Title: Sus scrofa Diacylglycerol kinase alpha (DGKA)

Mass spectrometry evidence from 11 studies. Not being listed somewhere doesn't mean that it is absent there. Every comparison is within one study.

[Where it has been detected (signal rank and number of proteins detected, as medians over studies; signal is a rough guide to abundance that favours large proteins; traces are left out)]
* peripheral blood mononuclear cells [#660 of 2800 (1 study)]
* caudate nucleus [#1300 of 5100 (1 study)]
* breast [#1100 of 2200 (1 study)]
* IPEC-J2 cells (Sus scrofa with Salmonella enterica) [#1200 of 2100 (1 study)]
* cerebral cortex [#1700 of 4600 (1 study)]
* IPEC-J2 cells [#1200 of 2000 (1 study)]
* artery [#1300 of 2100 (1 study)]
* pancreatic ductal organoids [#2700 of 8300 (1 study)]
* jejunum [#1800 of 3500 (1 study)]
* pancreas [#2900 of 6500 (2 studies, 2700 to 3000)]
* lung [#3600 of 6100 (1 study)]
* lung [#3200 of 4600 (1 study)]
* anterior pituitary cells [#3800 of 6400 (1 study)]